C48B6.10, Small integral membrane protein 15, Caenorhabditis elegans

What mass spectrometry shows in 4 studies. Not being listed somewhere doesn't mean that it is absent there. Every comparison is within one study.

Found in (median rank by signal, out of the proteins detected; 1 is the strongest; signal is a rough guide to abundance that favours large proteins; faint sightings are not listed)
whole body	#1300 of 5200 (2 studies, 630 to 2000)
whole organism	#2600 of 3800 (1 study)

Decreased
UV-B (60 mJ/cm2, 6 h) vs mock treatment [whole L1 larvae of Caenorhabditis elegans (wild type N2)]: 1.7x (n=5)
UV-B (60 mJ/cm2, 6 h) vs mock treatment [whole L1 larvae of Caenorhabditis elegans lin-52(n771) mutants]: 1.7x (n=5)